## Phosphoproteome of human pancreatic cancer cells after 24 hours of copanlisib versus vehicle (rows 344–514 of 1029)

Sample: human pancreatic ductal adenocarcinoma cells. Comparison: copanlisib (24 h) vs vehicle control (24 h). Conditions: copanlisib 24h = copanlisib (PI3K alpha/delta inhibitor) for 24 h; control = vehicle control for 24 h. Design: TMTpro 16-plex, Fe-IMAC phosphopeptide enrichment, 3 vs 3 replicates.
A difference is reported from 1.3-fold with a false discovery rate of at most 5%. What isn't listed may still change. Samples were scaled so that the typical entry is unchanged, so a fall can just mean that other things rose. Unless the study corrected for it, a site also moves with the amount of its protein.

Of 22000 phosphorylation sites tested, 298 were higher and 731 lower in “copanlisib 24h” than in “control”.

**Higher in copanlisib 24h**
Large ribosomal subunit protein eL13 (RPL13 S52) [P26373]: 1.9x, 3/3 agree; Centromere protein I (CENPI S284) [Q92674]: 1.9x, 3/3 agree; TP53-binding protein 1 (TP53BP1 S294) [Q12888]: 1.9x, 3/3 agree; Son of sevenless homolog 1 (SOS1 S1161) [Q07889]: 1.9x, 3/3 agree; Heterogeneous nuclear ribonucleoprotein M (HNRNPM S575) [P52272]: 1.9x, 3/3 agree; Lamin tail domain-containing protein 1 (LMNTD1 S85) [Q8N9Z9]: 1.9x, 3/3 agree; TP53-binding protein 1 (TP53BP1 S265) [Q12888]: 1.9x, 3/3 agree; B-cell CLL/lymphoma 7 protein family member C (BCL7C S122) [Q8WUZ0]: 1.9x, 3/3 agree; ETS domain-containing protein Elk-1 (ELK1 S324) [P19419]: 1.9x, 3/3 agree; Mediator of RNA polymerase II transcription subunit 13 (MED13 S1029) [Q9UHV7]: 1.9x, 3/3 agree; Nuclear mitotic apparatus protein 1 (NUMA1 S271) [Q14980]: 1.9x, 3/3 agree; Ubiquitin-associated protein 2-like (UBAP2L S356) [Q14157]: 1.9x, 3/3 agree; Vesicle-associated membrane protein 4 (VAMP4 S92) [O75379]: 1.9x, 3/3 agree; Histone-lysine N-methyltransferase EZH2 (EZH2 S363) [Q15910]: 1.9x, 3/3 agree; Histone-lysine N-methyltransferase EZH2 (EZH2 S362) [Q15910]: 1.9x, 3/3 agree; Histone-lysine N-methyltransferase SETD1A (SETD1A T916) [O15047]: 1.9x, 3/3 agree; Matrin-3 (MATR3 S705) [P43243]: 1.9x, 3/3 agree; Mitochondrial import inner membrane translocase subunit Tim21 (TIMM21 S151) [Q9BVV7]: 1.9x, 3/3 agree; La-related protein 1 (LARP1 S1056) [Q6PKG0]: 1.9x, 3/3 agree; Zinc finger and BTB domain-containing protein 21 (ZBTB21 T431) [Q9ULJ3]: 1.9x, 3/3 agree; Pre-B-cell leukemia transcription factor-interacting protein 1 (PBXIP1 S146) [Q96AQ6]: 1.9x, 3/3 agree; Pre-B-cell leukemia transcription factor-interacting protein 1 (PBXIP1 S148) [Q96AQ6]: 1.9x, 3/3 agree; Condensin complex subunit 1 (NCAPD2 S907) [Q15021]: 1.9x, 3/3 agree; Pre-B-cell leukemia transcription factor-interacting protein 1 (PBXIP1 S147) [Q96AQ6]: 1.9x, 3/3 agree.
Heterogeneous nuclear ribonucleoprotein M (HNRNPM S397) [P52272]: 1.9x, 3/3 agree; Pre-B-cell leukemia transcription factor-interacting protein 1 (PBXIP1 T152) [Q96AQ6]: 1.9x, 3/3 agree; Nucleoprotein TPR (TPR S2155) [P12270]: 1.9x, 3/3 agree; Mediator of RNA polymerase II transcription subunit 13 (MED13 S1033) [Q9UHV7]: 1.9x, 3/3 agree; Forkhead box protein K1 (FOXK1 S431) [P85037]: 1.9x, 3/3 agree; Serine/arginine repetitive matrix protein 2 (SRRM2 S270) [Q9UQ35]: 1.8x, 3/3 agree; RNA binding motif protein, X-linked-like-1 (RBMXL1 S88) [Q96E39]: 1.8x, 3/3 agree; U2 snRNP-associated SURP motif-containing protein (U2SURP S1012) [O15042]: 1.8x, 3/3 agree; Zinc finger and BTB domain-containing protein 38 (ZBTB38 S309) [Q8NAP3]: 1.8x, 3/3 agree; Bromodomain-containing protein 9 (BRD9 T139) [Q9H8M2]: 1.8x, 3/3 agree; Nucleosome-remodeling factor subunit BPTF (BPTF S742) [Q12830]: 1.8x, 3/3 agree; Serine/threonine-protein kinase 17A (STK17A S20) [Q9UEE5]: 1.8x, 3/3 agree; Sodium-dependent phosphate transporter 1 (SLC20A1 S265) [Q8WUM9]: 1.8x, 3/3 agree; RNA-binding protein 14 (RBM14 S272) [Q96PK6]: 1.8x, 3/3 agree; Chromodomain-helicase-DNA-binding protein 2 (CHD2 S130) [O14647]: 1.8x, 3/3 agree; SAFB-like transcription modulator (SLTM S371) [Q9NWH9]: 1.8x, 3/3 agree; N(6)-adenosine-methyltransferase catalytic subunit METTL3 (METTL3 S50) [Q86U44]: 1.8x, 3/3 agree; Zinc finger protein 148 (ZNF148 S412) [Q9UQR1]: 1.8x, 3/3 agree; Zinc finger CCCH domain-containing protein 13 (ZC3H13 S873) [Q5T200]: 1.8x, 3/3 agree; Transcription initiation factor TFIID subunit 9B (TAF9B S153) [Q9HBM6]: 1.8x, 3/3 agree; NAD(P)H dehydrogenase [quinone] 1 (NQO1 S82) [P15559]: 1.8x, 3/3 agree; Lysine-specific demethylase 5A (KDM5A S1327) [P29375]: 1.8x, 3/3 agree; Heterogeneous nuclear ribonucleoprotein Q (SYNCRIP T348) [O60506]: 1.8x, 3/3 agree; Zinc finger and BTB domain-containing protein 38 (ZBTB38 S297) [Q8NAP3]: 1.8x, 3/3 agree.
Nuclear envelope pore membrane protein POM 121 (POM121 S378) [Q96HA1]: 1.8x, 3/3 agree; Insulin-like growth factor 2 mRNA-binding protein 3 (IGF2BP3 T148) [O00425]: 1.8x, 3/3 agree; Complex I assembly factor ACAD9, mitochondrial (ACAD9 S337) [Q9H845]: 1.8x, 3/3 agree; Protein polybromo-1 (PBRM1 S1453) [Q86U86]: 1.8x, 3/3 agree; Vesicle-associated membrane protein 4 (VAMP4 S88) [O75379]: 1.8x, 3/3 agree; Signal transducer and activator of transcription 1-alpha/beta (STAT1 S532) [P42224]: 1.8x, 3/3 agree; Splicing factor 3B subunit 1 (SF3B1 S190) [O75533]: 1.8x, 3/3 agree; TP53-binding protein 1 (TP53BP1 S630) [Q12888]: 1.8x, 3/3 agree; Pre-mRNA cleavage complex 2 protein Pcf11 (PCF11 S1520) [O94913]: 1.8x, 3/3 agree; Chromodomain-helicase-DNA-binding protein 4 (CHD4 T703) [Q14839]: 1.8x, 3/3 agree; Zinc finger protein 655 (ZNF655 S254) [Q8N720]: 1.8x, 3/3 agree; Zinc finger MYM-type protein 3 (ZMYM3 S464) [Q14202]: 1.8x, 3/3 agree; Transcription factor Jun (JUN S63) [P05412]: 1.8x, 3/3 agree; RB1-inducible coiled-coil protein 1 (RB1CC1 S624) [Q8TDY2]: 1.8x, 3/3 agree; TP53-binding protein 1 (TP53BP1 S1101) [Q12888]: 1.8x, 3/3 agree; Bromodomain and WD repeat-containing protein 1 (BRWD1 S2293) [Q9NSI6]: 1.8x, 3/3 agree; RNA polymerase-associated protein CTR9 homolog (CTR9 S1072) [Q6PD62]: 1.8x, 3/3 agree; Bcl-2-like protein 13 (BCL2L13 S444) [Q9BXK5]: 1.7x, 3/3 agree; Histone-lysine N-methyltransferase EHMT2 (EHMT2 S408 and/or T411) [Q96KQ7]: 1.7x, 3/3 agree; Protein FAM91A1 (FAM91A1 S332) [Q658Y4]: 1.7x, 3/3 agree; RNA cytosine C(5)-methyltransferase NSUN2 (NSUN2 T276) [Q08J23]: 1.7x, 3/3 agree; RNA cytosine C(5)-methyltransferase NSUN2 (NSUN2 S593) [Q08J23]: 1.7x, 3/3 agree; Transcription initiation factor TFIID subunit 9B (TAF9B T157) [Q9HBM6]: 1.7x, 3/3 agree; Phosphoinositide 3-kinase regulatory subunit 4 (PIK3R4 S865) [Q99570]: 1.7x, 3/3 agree.
Cyclin-dependent kinase 13 (CDK13 S260) [Q14004]: 1.7x, 3/3 agree; Filamin-A (FLNA S968) [P21333]: 1.7x, 3/3 agree; Nucleosome-remodeling factor subunit BPTF (BPTF T739) [Q12830]: 1.7x, 3/3 agree; BCLAF1 and THRAP3 family member 3 (BCLAF3 S192) [A2AJT9]: 1.7x, 3/3 agree; Chromosome alignment-maintaining phosphoprotein 1 (CHAMP1 S284) [Q96JM3]: 1.7x, 3/3 agree; Transcriptional regulator ATRX (ATRX S1110) [P46100]: 1.7x, 3/3 agree; Protein KRBA1 (KRBA1 S355) [A5PL33]: 1.7x, 3/3 agree; ATP-dependent zinc metalloprotease YME1L1 (YME1L1 S246) [Q96TA2]: 1.7x, 3/3 agree; Nuclear cap-binding protein subunit 1 (NCBP1 S22) [Q09161]: 1.7x, 3/3 agree; KRR1 small subunit processome component homolog (KRR1 S59) [Q13601]: 1.7x, 3/3 agree; Chromodomain-helicase-DNA-binding protein 2 (CHD2 S134) [O14647]: 1.7x, 3/3 agree; Glioma tumor suppressor candidate region gene 1 protein (GLTSCR1 S703) [A0A087WWH3]: 1.7x, 3/3 agree; Polyhomeotic-like protein 1 (PHC1 S664) [P78364]: 1.7x, 3/3 agree; Chromodomain-helicase-DNA-binding protein 2 (CHD2 S132) [O14647]: 1.7x, 3/3 agree.

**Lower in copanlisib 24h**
28S rRNA (cytosine(4447)-C(5))-methyltransferase (NOP2 S786) [P46087]: 2.5x, 3/3 agree; E3 ubiquitin-protein ligase RAD18 (RAD18 S99) [Q9NS91]: 2.5x, 3/3 agree; Ubiquitin carboxyl-terminal hydrolase 36 (USP36 S513) [Q9P275]: 2.5x, 3/3 agree; Centrosomal protein of 131 kDa (CEP131 S105) [Q9UPN4]: 2.5x, 3/3 agree; Nuclear envelope pore membrane protein POM 121 (POM121 S108) [Q96HA1]: 2.5x, 3/3 agree; Retinoic acid-induced protein 1 (RAI1 T1136) [Q7Z5J4]: 2.5x, 3/3 agree; Centrosomal protein of 192 kDa (CEP192 S457) [Q8TEP8]: 2.5x, 3/3 agree; PC4 and SFRS1-interacting protein (PSIP1 T141) [O75475]: 2.5x, 3/3 agree; Cullin-4B (CUL4B S53) [Q13620]: 2.5x, 3/3 agree; Histone-lysine N-methyltransferase NSD2 (NSD2 T115) [O96028]: 2.5x, 3/3 agree; Chromosome alignment-maintaining phosphoprotein 1 (CHAMP1 S572) [Q96JM3]: 2.5x, 3/3 agree; Cytoskeleton-associated protein 4 (CKAP4 S17) [Q07065]: 2.5x, 3/3 agree; Cell division cycle-associated protein 3 (CDCA3 S29) [Q99618]: 2.5x, 3/3 agree; C2 domain-containing protein 5 (C2CD5 S293) [Q86YS7]: 2.5x, 2/2 agree; Denticleless protein homolog (DTL S490) [Q9NZJ0]: 2.5x, 3/3 agree; E3 SUMO-protein ligase RanBP2 (RANBP2 S2276) [P49792]: 2.5x, 3/3 agree; Uncharacterized bromodomain-containing protein 10 (BRD10 S630) [Q5HYC2]: 2.5x, 3/3 agree; Myb-binding protein 1A (MYBBP1A S1241) [Q9BQG0]: 2.5x, 3/3 agree; Telomere-associated protein RIF1 (RIF1 S2260) [Q5UIP0]: 2.5x, 3/3 agree; Coilin (COIL T303) [P38432]: 2.5x, 3/3 agree; Ribosomal L1 domain-containing protein 1 (RSL1D1 T415) [O76021]: 2.5x, 3/3 agree; Protein bicaudal D homolog 1 (BICD1 S593) [Q96G01]: 2.5x, 3/3 agree; Rho GTPase-activating protein 11A (ARHGAP11A S675) [Q6P4F7]: 2.5x, 2/2 agree; Claspin (CLSPN S75) [Q9HAW4]: 2.5x, 3/3 agree; Bromodomain-containing protein 7 (BRD7 S289) [Q9NPI1]: 2.5x, 3/3 agree; DNA-dependent protein kinase catalytic subunit (PRKDC T2645) [P78527]: 2.5x, 3/3 agree; G protein-regulated inducer of neurite outgrowth 1 (GPRIN1 T120) [Q7Z2K8]: 2.5x, 3/3 agree; Cytoplasmic 60S subunit biogenesis factor ZNF622 (ZNF622 S143) [Q969S3]: 2.5x, 3/3 agree; Protein SON (SON S1570) [P18583]: 2.5x, 3/3 agree; E3 ubiquitin-protein ligase UHRF1 (UHRF1 T93) [Q96T88]: 2.5x, 3/3 agree.
[F-actin]-monooxygenase MICAL3 (MICAL3 S1371) [Q7RTP6]: 2.5x, 3/3 agree; Zinc finger protein 644 (ZNF644 S1189) [Q9H582]: 2.5x, 3/3 agree; Rapamycin-insensitive companion of mTOR (RICTOR S1591) [Q6R327]: 2.5x, 3/3 agree; ATP-binding cassette sub-family C member 4 (ABCC4 S629) [O15439]: 2.5x, 3/3 agree; Cdc42 effector protein 4 (CDC42EP4 S140) [Q9H3Q1]: 2.5x, 3/3 agree; ATPase family AAA domain-containing protein 2 (ATAD2 S327) [Q6PL18]: 2.5x, 3/3 agree; Histone-lysine N-methyltransferase SUV39H1 (SUV39H1 S391) [O43463]: 2.5x, 3/3 agree; Chloride channel CLIC-like protein 1 (CLCC1 S509) [Q96S66]: 2.4x, 3/3 agree; Protein odd-skipped-related 1 (OSR1 S157) [Q8TAX0]: 2.4x, 3/3 agree; Microcephalin (MCPH1 S333) [Q8NEM0]: 2.4x, 3/3 agree; High mobility group protein HMG-I/HMG-Y (HMGA1 T53) [P17096]: 2.4x, 3/3 agree; Mitotic checkpoint serine/threonine-protein kinase BUB1 beta (BUB1B S1043) [O60566]: 2.4x, 3/3 agree; Ephrin-B1 (EFNB1 S287) [P98172]: 2.4x, 3/3 agree; Histone-lysine N-methyltransferase EHMT2 (EHMT2 S350) [Q96KQ7]: 2.4x, 3/3 agree; Signal-induced proliferation-associated 1-like protein 3 (SIPA1L3 S317) [O60292]: 2.4x, 2/2 agree; Solute carrier family 41 member 3 (SLC41A3 S45) [Q96GZ6]: 2.4x, 3/3 agree; Cell division cycle-associated protein 2 (CDCA2 S98) [Q69YH5]: 2.4x, 3/3 agree; Band 4.1-like protein 2 (EPB41L2 Y623) [O43491]: 2.4x, 2/2 agree; DISP complex protein LRCH3 (LRCH3 S419) [Q96II8]: 2.4x, 3/3 agree; E3 SUMO-protein ligase RanBP2 (RANBP2 T2613) [P49792]: 2.4x, 3/3 agree; Ribonuclease P protein subunit p38 (RPP38 S235) [P78345]: 2.4x, 3/3 agree; Calpastatin (CAST S366) [P20810]: 2.4x, 3/3 agree; Kinase D-interacting substrate of 220 kDa (KIDINS220 S1633) [Q9ULH0]: 2.4x, 3/3 agree; U4/U6 small nuclear ribonucleoprotein Prp3 (PRPF3 S133) [O43395]: 2.4x, 3/3 agree; Denticleless protein homolog (DTL T516) [Q9NZJ0]: 2.4x, 3/3 agree; Syntaxin-7 (STX7 S129) [O15400]: 2.4x, 3/3 agree; Protein ELYS (AHCTF1 S2226) [Q8WYP5]: 2.4x, 3/3 agree; PHD finger protein 20 (PHF20 S248) [Q9BVI0]: 2.4x, 3/3 agree; E3 SUMO-protein ligase RanBP2 (RANBP2 S1422) [P49792]: 2.4x, 3/3 agree; WIZ zinc finger (WIZ S1127) [O95785]: 2.4x, 3/3 agree.
MAX gene-associated protein (MGA S376) [Q8IWI9]: 2.4x, 3/3 agree; 28S rRNA (cytosine(4447)-C(5))-methyltransferase (NOP2 S732) [P46087]: 2.4x, 3/3 agree; Nuclear mitotic apparatus protein 1 (NUMA1 S1721) [Q14980]: 2.4x, 3/3 agree; Ribosomal L1 domain-containing protein 1 (RSL1D1 S392) [O76021]: 2.4x, 3/3 agree; DNA replication licensing factor MCM4 (MCM4 S120) [P33991]: 2.4x, 3/3 agree; [F-actin]-monooxygenase MICAL3 (MICAL3 S649) [Q7RTP6]: 2.4x, 3/3 agree; Proliferation marker protein Ki-67 (MKI67 S2925) [P46013]: 2.4x, 3/3 agree; Bromodomain adjacent to zinc finger domain protein 2A (BAZ2A S1783) [Q9UIF9]: 2.4x, 3/3 agree; Myb-related protein B (MYBL2 T487) [P10244]: 2.4x, 3/3 agree; Protein lin-54 homolog (LIN54 S310) [Q6MZP7]: 2.4x, 3/3 agree; Ribosome-binding protein 1 (RRBP1 T275) [Q9P2E9]: 2.4x, 3/3 agree; Tyrosine-protein kinase BAZ1B (BAZ1B S204) [Q9UIG0]: 2.4x, 3/3 agree; HCG2044777 (PMF1-BGLAP S196) [U3KQ54]: 2.4x, 3/3 agree; Remodeling and spacing factor 1 (RSF1 S397) [Q96T23]: 2.4x, 3/3 agree; Retinoblastoma-associated protein (RB1 S811) [P06400]: 2.4x, 3/3 agree; Small ribosomal subunit protein eS28 (RPS28 S23) [P62857]: 2.4x, 3/3 agree; Nucleolar RNA helicase 2 (DDX21 S65) [Q9NR30]: 2.4x, 3/3 agree; Nucleolar protein 8 (NOL8 S662) [Q76FK4]: 2.4x, 3/3 agree; Something about silencing protein 10 (UTP3 S150) [Q9NQZ2]: 2.3x, 3/3 agree; Anaphase-promoting complex subunit 1 (ANAPC1 S563) [Q9H1A4]: 2.3x, 3/3 agree; MARCKS-related protein (MARCKSL1 S22) [P49006]: 2.3x, 3/3 agree; Thyrotroph embryonic factor (TEF S32) [Q10587]: 2.3x, 3/3 agree; Microfibrillar-associated protein 1 (MFAP1 S432) [P55081]: 2.3x, 3/3 agree; Ubiquitin carboxyl-terminal hydrolase 33 (USP33 S439) [Q8TEY7]: 2.3x, 3/3 agree; Zinc finger protein 691 (ZNF691 S75) [Q5VV52]: 2.3x, 2/2 agree.